Histone H4 (His4r) in Drosophila melanogaster

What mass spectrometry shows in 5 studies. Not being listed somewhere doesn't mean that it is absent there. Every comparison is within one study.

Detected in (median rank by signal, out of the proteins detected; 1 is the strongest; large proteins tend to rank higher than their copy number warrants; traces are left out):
  trachea | no. 76 of 700 (1 study)
  midgut | no. 330 of 1400 (2 studies, 280 to 390)

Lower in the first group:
  indirect flight muscles of adult Drosophila melanogaster | salm knockdown vs wild type | 2.4× (n=2)

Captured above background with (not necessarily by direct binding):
  anti-GFP pull-downs from embryos of Drosophila melanogaster | ORC2-GFP pull-down vs Oregon R control pull-down | 37× (n=3)
  streptavidin pull-downs of biotinylated proteins from Drosophila S2 cells | dSTING-MiniTurbo pull-down vs EGFP control | 2.9× (n=6)